Title: PANK4 (4'-phosphopantetheine phosphatase), Equus caballus

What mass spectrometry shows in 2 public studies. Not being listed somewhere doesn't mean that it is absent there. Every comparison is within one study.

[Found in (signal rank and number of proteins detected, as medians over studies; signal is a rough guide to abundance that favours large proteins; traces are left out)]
* right atrium  #720 of 3000 (1 study)
* left ventricle  #720 of 2700 (1 study)
* left atrium  #900 of 2800 (2 studies, 800 to 990)